Title: GLYMA_05G004300, Oleosin, Glycine max [A0A0R0JP17]

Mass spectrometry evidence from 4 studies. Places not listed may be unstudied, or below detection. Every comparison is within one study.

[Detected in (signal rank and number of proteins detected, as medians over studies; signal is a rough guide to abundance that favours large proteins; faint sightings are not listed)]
* alternative protein food  rank 160 of 4300 (1 study)
* tempeh (microbial community with Glycine max)  rank 80 of 1100 (1 study)
* tofu  rank 100 of 1300 (1 study)
* seed  rank 240 of 3500 (1 study)
* radicle  rank 790 of 3100 (1 study)

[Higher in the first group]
* 50 mM CaCl2 vs water — radicles of germinating soybean seeds — 4.1x (n=3)